## Csdc2 Cold shock domain-containing protein C2, Rattus norvegicus

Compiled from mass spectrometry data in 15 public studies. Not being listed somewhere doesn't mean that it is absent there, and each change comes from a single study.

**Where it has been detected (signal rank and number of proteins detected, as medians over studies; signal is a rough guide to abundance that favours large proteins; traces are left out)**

- cerebellar white matter — #980 of 4900 (1 study)
- cerebellum molecular layer — #1300 of 5100 (1 study)
- cortical neurons — #1800 of 4700 (1 study)
- heart — #2500 of 4600 (3 studies, 790 to 2900)
- brain — #2400 of 3900 (3 studies, 1700 to 3600)
- hippocampus — #3600 of 8000 (3 studies, 2700 to 5500)
- spinal cord — #3300 of 5500 (2 studies, 3200 to 3400)
- frontal cortex — #3400 of 4800 (1 study)
- nucleus accumbens — #3700 of 5900 (2 studies, 2700 to 4800)